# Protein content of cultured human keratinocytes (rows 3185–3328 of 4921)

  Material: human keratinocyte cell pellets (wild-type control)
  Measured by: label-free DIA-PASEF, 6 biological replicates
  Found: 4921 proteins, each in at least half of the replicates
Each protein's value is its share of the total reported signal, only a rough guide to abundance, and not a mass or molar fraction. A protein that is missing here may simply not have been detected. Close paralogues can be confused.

{"Rank": 3185, "Gene name": "OPLAH", "Protein name": "5-oxoprolinase", "Amount (ppm)": 26, "Detected in": "6/6"}
{"Rank": 3186, "Gene name": "TRMT6", "Protein name": "tRNA (adenine(58)-N(1))-methyltransferase non-catalytic subunit TRM6", "Amount (ppm)": 26, "Detected in": "6/6"}
{"Rank": 3187, "Gene name": "PWP2", "Protein name": "Periodic tryptophan protein 2 homolog", "Amount (ppm)": 26, "Detected in": "6/6"}
{"Rank": 3188, "Gene name": "RBM27", "Protein name": "RNA-binding protein 27", "Amount (ppm)": 26, "Detected in": "6/6"}
{"Rank": 3189, "Gene name": "ATXN2", "Protein name": "Ataxin-2", "Amount (ppm)": 26, "Detected in": "6/6"}
{"Rank": 3190, "Gene name": "SPATS2", "Protein name": "Spermatogenesis-associated serine-rich protein 2", "Amount (ppm)": 26, "Detected in": "6/6"}
{"Rank": 3191, "Gene name": "PYCR3", "Protein name": "Pyrroline-5-carboxylate reductase 3", "Amount (ppm)": 26, "Detected in": "6/6"}
{"Rank": 3192, "Gene name": "FAM114A2", "Protein name": "Protein FAM114A2", "Amount (ppm)": 26, "Detected in": "6/6"}
{"Rank": 3193, "Gene name": "UTP15", "Protein name": "U3 small nucleolar RNA-associated protein 15 homolog", "Amount (ppm)": 26, "Detected in": "6/6"}
{"Rank": 3194, "Gene name": "SDCBP2", "Protein name": "Syntenin-2", "Amount (ppm)": 26, "Detected in": "5/6"}
{"Rank": 3195, "Gene name": "GRIPAP1", "Protein name": "GRIP1-associated protein 1", "Amount (ppm)": 26, "Detected in": "6/6"}
{"Rank": 3196, "Gene name": "IBA57", "Protein name": "Iron-sulfur cluster assembly factor IBA57, mitochondrial", "Amount (ppm)": 26, "Detected in": "6/6"}
{"Rank": 3197, "Gene name": "NUDT16", "Protein name": "U8 snoRNA-decapping enzyme", "Amount (ppm)": 26, "Detected in": "5/6"}
{"Rank": 3198, "Gene name": "UBR2", "Protein name": "E3 ubiquitin-protein ligase UBR2", "Amount (ppm)": 26, "Detected in": "5/6"}
{"Rank": 3199, "Gene name": "FASTKD5", "Protein name": "FAST kinase domain-containing protein 5, mitochondrial", "Amount (ppm)": 26, "Detected in": "6/6"}
{"Rank": 3200, "Gene name": "SEMA3C", "Protein name": "Semaphorin-3C", "Amount (ppm)": 26, "Detected in": "5/6"}
{"Rank": 3201, "Gene name": "VPS39", "Protein name": "Vam6/Vps39-like protein", "Amount (ppm)": 26, "Detected in": "5/6"}
{"Rank": 3202, "Gene name": "KEAP1", "Protein name": "Kelch-like ECH-associated protein 1", "Amount (ppm)": 25, "Detected in": "6/6"}
{"Rank": 3203, "Gene name": "WARS2", "Protein name": "Tryptophan--tRNA ligase, mitochondrial", "Amount (ppm)": 25, "Detected in": "6/6"}
{"Rank": 3204, "Gene name": "MRPS6", "Protein name": "Small ribosomal subunit protein bS6m", "Amount (ppm)": 25, "Detected in": "5/6"}
{"Rank": 3205, "Gene name": "NOP9", "Protein name": "Nucleolar protein 9", "Amount (ppm)": 25, "Detected in": "6/6"}
{"Rank": 3206, "Gene name": "STARD13", "Protein name": "StAR-related lipid transfer protein 13", "Amount (ppm)": 25, "Detected in": "6/6"}
{"Rank": 3207, "Gene name": "PUM1", "Protein name": "Pumilio homolog 1", "Amount (ppm)": 25, "Detected in": "6/6"}
{"Rank": 3208, "Gene name": "PNO1", "Protein name": "RNA-binding protein PNO1", "Amount (ppm)": 25, "Detected in": "6/6"}
{"Rank": 3209, "Gene name": "THOC2", "Protein name": "THO complex subunit 2", "Amount (ppm)": 25, "Detected in": "5/6"}
{"Rank": 3210, "Gene name": "PPWD1", "Protein name": "Peptidylprolyl isomerase domain and WD repeat-containing protein 1", "Amount (ppm)": 25, "Detected in": "6/6"}
{"Rank": 3211, "Gene name": "FNDC3B", "Protein name": "Fibronectin type III domain-containing protein 3B", "Amount (ppm)": 25, "Detected in": "6/6"}
{"Rank": 3212, "Gene name": "KIF11", "Protein name": "Kinesin-like protein KIF11", "Amount (ppm)": 25, "Detected in": "5/6"}
{"Rank": 3213, "Gene name": "ICAM1", "Protein name": "Intercellular adhesion molecule 1", "Amount (ppm)": 25, "Detected in": "6/6"}
{"Rank": 3214, "Gene name": "PRP4K", "Protein name": "Serine/threonine-protein kinase PRP4 homolog", "Amount (ppm)": 25, "Detected in": "6/6"}
{"Rank": 3215, "Gene name": "STAT6", "Protein name": "Signal transducer and activator of transcription 6", "Amount (ppm)": 25, "Detected in": "6/6"}
{"Rank": 3216, "Gene name": "PLEKHA5", "Protein name": "Pleckstrin homology domain-containing family A member 5", "Amount (ppm)": 25, "Detected in": "6/6"}
{"Rank": 3217, "Gene name": "UNC119B", "Protein name": "Protein unc-119 homolog B", "Amount (ppm)": 25, "Detected in": "5/6"}
{"Rank": 3218, "Gene name": "NF2", "Protein name": "Merlin", "Amount (ppm)": 25, "Detected in": "6/6"}
{"Rank": 3219, "Gene name": "MED20", "Protein name": "Mediator of RNA polymerase II transcription subunit 20", "Amount (ppm)": 25, "Detected in": "6/6"}
{"Rank": 3220, "Gene name": "GGA1", "Protein name": "ADP-ribosylation factor-binding protein GGA1", "Amount (ppm)": 25, "Detected in": "6/6"}
{"Rank": 3221, "Gene name": "EIF2D", "Protein name": "Eukaryotic translation initiation factor 2D", "Amount (ppm)": 25, "Detected in": "6/6"}
{"Rank": 3222, "Gene name": "RFT1", "Protein name": "Man(5)GlcNAc(2)-PP-dolichol translocation protein RFT1", "Amount (ppm)": 25, "Detected in": "5/6"}
{"Rank": 3223, "Gene name": "ZNF622", "Protein name": "Cytoplasmic 60S subunit biogenesis factor ZNF622", "Amount (ppm)": 25, "Detected in": "6/6"}
{"Rank": 3224, "Gene name": "COG5", "Protein name": "Conserved oligomeric Golgi complex subunit 5", "Amount (ppm)": 25, "Detected in": "6/6"}
{"Rank": 3225, "Gene name": "PHLDB2", "Protein name": "Pleckstrin homology-like domain family B member 2", "Amount (ppm)": 25, "Detected in": "6/6"}
{"Rank": 3226, "Gene name": "CLN5", "Protein name": "Bis(monoacylglycero)phosphate synthase CLN5", "Amount (ppm)": 25, "Detected in": "6/6"}
{"Rank": 3227, "Gene name": "PPM1F", "Protein name": "Protein phosphatase 1F", "Amount (ppm)": 25, "Detected in": "6/6"}
{"Rank": 3228, "Gene name": "ARHGAP18", "Protein name": "Rho GTPase-activating protein 18", "Amount (ppm)": 25, "Detected in": "6/6"}
{"Rank": 3229, "Gene name": "CASP14", "Protein name": "Caspase-14", "Amount (ppm)": 25, "Detected in": "6/6"}
{"Rank": 3230, "Gene name": "BCL10", "Protein name": "B-cell lymphoma/leukemia 10", "Amount (ppm)": 25, "Detected in": "6/6"}
{"Rank": 3231, "Gene name": "SLAIN2", "Protein name": "SLAIN motif-containing protein 2", "Amount (ppm)": 25, "Detected in": "5/6"}
{"Rank": 3232, "Gene name": "CIAO2B", "Protein name": "Cytosolic iron-sulfur assembly component 2B", "Amount (ppm)": 25, "Detected in": "5/6"}
{"Rank": 3233, "Gene name": "DTD1", "Protein name": "D-aminoacyl-tRNA deacylase 1", "Amount (ppm)": 25, "Detected in": "6/6"}
{"Rank": 3234, "Gene name": "SRPK2", "Protein name": "SRSF protein kinase 2", "Amount (ppm)": 25, "Detected in": "6/6"}
{"Rank": 3235, "Gene name": "NOC3L", "Protein name": "Nucleolar complex protein 3 homolog", "Amount (ppm)": 25, "Detected in": "6/6"}
{"Rank": 3236, "Gene name": "EXT2", "Protein name": "Exostosin-2", "Amount (ppm)": 25, "Detected in": "6/6"}
{"Rank": 3237, "Gene name": "TMEM263", "Protein name": "Transmembrane protein 263", "Amount (ppm)": 25, "Detected in": "6/6"}
{"Rank": 3238, "Gene name": "MPC2", "Protein name": "Mitochondrial pyruvate carrier 2", "Amount (ppm)": 25, "Detected in": "6/6"}
{"Rank": 3239, "Gene name": "RBM17", "Protein name": "Splicing factor 45", "Amount (ppm)": 25, "Detected in": "6/6"}
{"Rank": 3240, "Gene name": "BABAM1", "Protein name": "BRISC and BRCA1-A complex member 1", "Amount (ppm)": 25, "Detected in": "5/6"}
{"Rank": 3241, "Gene name": "AGO1", "Protein name": "Protein argonaute-1", "Amount (ppm)": 25, "Detected in": "5/6"}
{"Rank": 3242, "Gene name": "PFKFB2", "Protein name": "6-phosphofructo-2-kinase/fructose-2,6-bisphosphatase 2", "Amount (ppm)": 25, "Detected in": "6/6"}
{"Rank": 3243, "Gene name": "CC2D1B", "Protein name": "Coiled-coil and C2 domain-containing protein 1B", "Amount (ppm)": 25, "Detected in": "6/6"}
{"Rank": 3244, "Gene name": "SCAF11", "Protein name": "Protein SCAF11", "Amount (ppm)": 25, "Detected in": "6/6"}
{"Rank": 3245, "Gene name": "NDUFAF1", "Protein name": "Complex I intermediate-associated protein 30, mitochondrial", "Amount (ppm)": 25, "Detected in": "5/6"}
{"Rank": 3246, "Gene name": "UBXN6", "Protein name": "UBX domain-containing protein 6", "Amount (ppm)": 25, "Detected in": "6/6"}
{"Rank": 3247, "Gene name": "MCAT", "Protein name": "Malonyl-CoA-acyl carrier protein transacylase, mitochondrial", "Amount (ppm)": 25, "Detected in": "5/6"}
{"Rank": 3248, "Gene name": "ABHD10", "Protein name": "Palmitoyl-protein thioesterase ABHD10, mitochondrial", "Amount (ppm)": 25, "Detected in": "5/6"}
{"Rank": 3249, "Gene name": "SMAD1", "Protein name": "Mothers against decapentaplegic homolog 1", "Amount (ppm)": 25, "Detected in": "5/6"}
{"Rank": 3250, "Gene name": "ADPGK", "Protein name": "ADP-dependent glucokinase", "Amount (ppm)": 25, "Detected in": "6/6"}
{"Rank": 3251, "Gene name": "MSRB2", "Protein name": "Methionine-R-sulfoxide reductase B2, mitochondrial", "Amount (ppm)": 25, "Detected in": "6/6"}
{"Rank": 3252, "Gene name": "CRYZL1", "Protein name": "Quinone oxidoreductase-like protein 1", "Amount (ppm)": 25, "Detected in": "5/6"}
{"Rank": 3253, "Gene name": "NUP62", "Protein name": "Nuclear pore glycoprotein p62", "Amount (ppm)": 25, "Detected in": "6/6"}
{"Rank": 3254, "Gene name": "PPP1R12C", "Protein name": "Protein phosphatase 1 regulatory subunit 12C", "Amount (ppm)": 25, "Detected in": "6/6"}
{"Rank": 3255, "Gene name": "GOLT1B", "Protein name": "Vesicle transport protein GOT1B", "Amount (ppm)": 25, "Detected in": "6/6"}
{"Rank": 3256, "Gene name": "FOXK1", "Protein name": "Forkhead box protein K1", "Amount (ppm)": 25, "Detected in": "5/6"}
{"Rank": 3257, "Gene name": "ARHGAP27", "Protein name": "Rho GTPase-activating protein 27", "Amount (ppm)": 25, "Detected in": "6/6"}
{"Rank": 3258, "Gene name": "NIP7", "Protein name": "60S ribosome subunit biogenesis protein NIP7 homolog", "Amount (ppm)": 25, "Detected in": "5/6"}
{"Rank": 3259, "Gene name": "DIS3L2", "Protein name": "DIS3-like exonuclease 2", "Amount (ppm)": 25, "Detected in": "5/6"}
{"Rank": 3260, "Gene name": "CRAT", "Protein name": "Carnitine O-acetyltransferase", "Amount (ppm)": 25, "Detected in": "5/6"}
{"Rank": 3261, "Gene name": "MRPL3", "Protein name": "Large ribosomal subunit protein uL3m", "Amount (ppm)": 25, "Detected in": "6/6"}
{"Rank": 3262, "Gene name": "MNAT1", "Protein name": "CDK-activating kinase assembly factor MAT1", "Amount (ppm)": 25, "Detected in": "5/6"}
{"Rank": 3263, "Gene name": "SPRYD7", "Protein name": "SPRY domain-containing protein 7", "Amount (ppm)": 25, "Detected in": "6/6"}
{"Rank": 3264, "Gene name": "PCSK9", "Protein name": "Proprotein convertase subtilisin/kexin type 9", "Amount (ppm)": 25, "Detected in": "6/6"}
{"Rank": 3265, "Gene name": "IL1B", "Protein name": "Interleukin-1 beta", "Amount (ppm)": 25, "Detected in": "5/6"}
{"Rank": 3266, "Gene name": "RABL3", "Protein name": "Rab-like protein 3", "Amount (ppm)": 24, "Detected in": "6/6"}
{"Rank": 3267, "Gene name": "PXDN", "Protein name": "Peroxidasin homolog", "Amount (ppm)": 24, "Detected in": "6/6"}
{"Rank": 3268, "Gene name": "UACA", "Protein name": "Uveal autoantigen with coiled-coil domains and ankyrin repeats", "Amount (ppm)": 24, "Detected in": "6/6"}
{"Rank": 3269, "Gene name": "FYTTD1", "Protein name": "UAP56-interacting factor", "Amount (ppm)": 24, "Detected in": "6/6"}
{"Rank": 3270, "Gene name": "MRPL30", "Protein name": "Large ribosomal subunit protein uL30m", "Amount (ppm)": 24, "Detected in": "5/6"}
{"Rank": 3271, "Gene name": "SCYL1", "Protein name": "N-terminal kinase-like protein", "Amount (ppm)": 24, "Detected in": "6/6"}
{"Rank": 3272, "Gene name": "THYN1", "Protein name": "Thymocyte nuclear protein 1", "Amount (ppm)": 24, "Detected in": "6/6"}
{"Rank": 3273, "Gene name": "MKRN2", "Protein name": "E3 ubiquitin-protein ligase makorin-2", "Amount (ppm)": 24, "Detected in": "5/6"}
{"Rank": 3274, "Gene name": "TACC2", "Protein name": "Transforming acidic coiled-coil-containing protein 2", "Amount (ppm)": 24, "Detected in": "5/6"}
{"Rank": 3275, "Gene name": "HDHD3", "Protein name": "Haloacid dehalogenase-like hydrolase domain-containing protein 3", "Amount (ppm)": 24, "Detected in": "5/6"}
{"Rank": 3276, "Gene name": "COPS7A", "Protein name": "COP9 signalosome complex subunit 7a", "Amount (ppm)": 24, "Detected in": "6/6"}
{"Rank": 3277, "Gene name": "CPNE8", "Protein name": "Copine-8", "Amount (ppm)": 24, "Detected in": "5/6"}
{"Rank": 3278, "Gene name": "TRIO", "Protein name": "Triple functional domain protein", "Amount (ppm)": 24, "Detected in": "6/6"}
{"Rank": 3279, "Gene name": "SLFN5", "Protein name": "Schlafen family member 5", "Amount (ppm)": 24, "Detected in": "6/6"}
{"Rank": 3280, "Gene name": "SLC30A7", "Protein name": "Zinc transporter 7", "Amount (ppm)": 24, "Detected in": "6/6"}
{"Rank": 3281, "Gene name": "LMBRD1", "Protein name": "Lysosomal cobalamin transport escort protein LMBD1", "Amount (ppm)": 24, "Detected in": "5/6"}
{"Rank": 3282, "Gene name": "CTDP1", "Protein name": "RNA polymerase II subunit A C-terminal domain phosphatase", "Amount (ppm)": 24, "Detected in": "6/6"}
{"Rank": 3283, "Gene name": "EPHX1", "Protein name": "Epoxide hydrolase 1", "Amount (ppm)": 24, "Detected in": "6/6"}
{"Rank": 3284, "Gene name": "NCOA4", "Protein name": "Nuclear receptor coactivator 4", "Amount (ppm)": 24, "Detected in": "6/6"}
{"Rank": 3285, "Gene name": "RABGAP1", "Protein name": "Rab GTPase-activating protein 1", "Amount (ppm)": 24, "Detected in": "6/6"}
{"Rank": 3286, "Gene name": "PPP6R3", "Protein name": "Serine/threonine-protein phosphatase 6 regulatory subunit 3", "Amount (ppm)": 24, "Detected in": "6/6"}
{"Rank": 3287, "Gene name": "FXR2", "Protein name": "RNA-binding protein FXR2", "Amount (ppm)": 24, "Detected in": "6/6"}
{"Rank": 3288, "Gene name": "GIT2", "Protein name": "ARF GTPase-activating protein GIT2", "Amount (ppm)": 24, "Detected in": "6/6"}
{"Rank": 3289, "Gene name": "FAM83G", "Protein name": "Protein FAM83G", "Amount (ppm)": 24, "Detected in": "5/6"}
{"Rank": 3290, "Gene name": "KIF4A", "Protein name": "Chromosome-associated kinesin KIF4A", "Amount (ppm)": 24, "Detected in": "6/6"}
{"Rank": 3291, "Gene name": "DBR1", "Protein name": "Lariat debranching enzyme", "Amount (ppm)": 24, "Detected in": "5/6"}
{"Rank": 3292, "Gene name": "KIF21A", "Protein name": "Kinesin-like protein KIF21A", "Amount (ppm)": 24, "Detected in": "6/6"}
{"Rank": 3293, "Gene name": "RGS10", "Protein name": "Regulator of G-protein signaling 10", "Amount (ppm)": 24, "Detected in": "6/6"}
{"Rank": 3294, "Gene name": "KLHDC4", "Protein name": "Kelch domain-containing protein 4", "Amount (ppm)": 24, "Detected in": "6/6"}
{"Rank": 3295, "Gene name": "TMSB4X", "Protein name": "Thymosin beta-4", "Amount (ppm)": 24, "Detected in": "6/6"}
{"Rank": 3296, "Gene name": "ZC3H11A", "Protein name": "Zinc finger CCCH domain-containing protein 11A", "Amount (ppm)": 24, "Detected in": "6/6"}
{"Rank": 3297, "Gene name": "BCAS2", "Protein name": "Pre-mRNA-splicing factor SPF27", "Amount (ppm)": 24, "Detected in": "6/6"}
{"Rank": 3298, "Gene name": "FAM83A", "Protein name": "Protein FAM83A", "Amount (ppm)": 24, "Detected in": "5/6"}
{"Rank": 3299, "Gene name": "FRG1", "Protein name": "Protein FRG1", "Amount (ppm)": 24, "Detected in": "6/6"}
{"Rank": 3300, "Gene name": "CDC27", "Protein name": "Cell division cycle protein 27 homolog", "Amount (ppm)": 24, "Detected in": "5/6"}
{"Rank": 3301, "Gene name": "PRPF38B", "Protein name": "Pre-mRNA-splicing factor 38B", "Amount (ppm)": 24, "Detected in": "5/6"}
{"Rank": 3302, "Gene name": "PALS1", "Protein name": "Protein PALS1", "Amount (ppm)": 24, "Detected in": "6/6"}
{"Rank": 3303, "Gene name": "NUP85", "Protein name": "Nuclear pore complex protein Nup85", "Amount (ppm)": 24, "Detected in": "6/6"}
{"Rank": 3304, "Gene name": "ALAS1", "Protein name": "5-aminolevulinate synthase, non-specific, mitochondrial", "Amount (ppm)": 24, "Detected in": "6/6"}
{"Rank": 3305, "Gene name": "TPD52L1", "Protein name": "Tumor protein D53", "Amount (ppm)": 24, "Detected in": "6/6"}
{"Rank": 3306, "Gene name": "ABCC6", "Protein name": "ATP-binding cassette sub-family C member 6", "Amount (ppm)": 24, "Detected in": "4/6"}
{"Rank": 3307, "Gene name": "Mgu", "Protein name": "Uroporphyrinogen-III synthase", "Amount (ppm)": 24, "Detected in": "5/6"}
{"Rank": 3308, "Gene name": "VPS18", "Protein name": "Vacuolar protein sorting-associated protein 18 homolog", "Amount (ppm)": 24, "Detected in": "6/6"}
{"Rank": 3309, "Gene name": "NLRX1", "Protein name": "NLR family member X1", "Amount (ppm)": 24, "Detected in": "5/6"}
{"Rank": 3310, "Gene name": "NCS1", "Protein name": "Neuronal calcium sensor 1", "Amount (ppm)": 24, "Detected in": "6/6"}
{"Rank": 3311, "Gene name": "MCMBP", "Protein name": "Mini-chromosome maintenance complex-binding protein", "Amount (ppm)": 24, "Detected in": "6/6"}
{"Rank": 3312, "Gene name": "GCC2", "Protein name": "GRIP and coiled-coil domain-containing protein 2", "Amount (ppm)": 24, "Detected in": "6/6"}
{"Rank": 3313, "Gene name": "UAP1L1", "Protein name": "UDP-N-acetylhexosamine pyrophosphorylase-like protein 1", "Amount (ppm)": 24, "Detected in": "5/6"}
{"Rank": 3314, "Gene name": "STX18", "Protein name": "Syntaxin-18", "Amount (ppm)": 24, "Detected in": "5/6"}
{"Rank": 3315, "Gene name": "MTPN", "Protein name": "Myotrophin", "Amount (ppm)": 24, "Detected in": "6/6"}
{"Rank": 3316, "Gene name": "MRPL42", "Protein name": "Large ribosomal subunit protein mL42", "Amount (ppm)": 24, "Detected in": "6/6"}
{"Rank": 3317, "Gene name": "VPS52", "Protein name": "Vacuolar protein sorting-associated protein 52 homolog", "Amount (ppm)": 24, "Detected in": "6/6"}
{"Rank": 3318, "Gene name": "QRICH1", "Protein name": "Transcriptional regulator QRICH1", "Amount (ppm)": 24, "Detected in": "5/6"}
{"Rank": 3319, "Gene name": "TRIM3", "Protein name": "Tripartite motif-containing protein 3", "Amount (ppm)": 24, "Detected in": "5/6"}
{"Rank": 3320, "Gene name": "PREPL", "Protein name": "Prolyl endopeptidase-like", "Amount (ppm)": 24, "Detected in": "6/6"}
{"Rank": 3321, "Gene name": "CDKAL1", "Protein name": "Threonylcarbamoyladenosine tRNA methylthiotransferase", "Amount (ppm)": 24, "Detected in": "5/6"}
{"Rank": 3322, "Gene name": "TMEM167A", "Protein name": "Protein kish-A", "Amount (ppm)": 24, "Detected in": "6/6"}
{"Rank": 3323, "Gene name": "ELMO3", "Protein name": "Engulfment and cell motility protein 3", "Amount (ppm)": 24, "Detected in": "6/6"}
{"Rank": 3324, "Gene name": "DHODH", "Protein name": "Dihydroorotate dehydrogenase (quinone), mitochondrial", "Amount (ppm)": 24, "Detected in": "6/6"}
{"Rank": 3325, "Gene name": "CTPS2", "Protein name": "CTP synthase 2", "Amount (ppm)": 24, "Detected in": "5/6"}
{"Rank": 3326, "Gene name": "COASY", "Protein name": "Bifunctional coenzyme A synthase", "Amount (ppm)": 24, "Detected in": "6/6"}
{"Rank": 3327, "Gene name": "EEF1AKMT4", "Protein name": "EEF1A lysine methyltransferase 4", "Amount (ppm)": 24, "Detected in": "5/6"}
{"Rank": 3328, "Gene name": "RAB7B", "Protein name": "Ras-related protein Rab-7b", "Amount (ppm)": 24, "Detected in": "6/6"}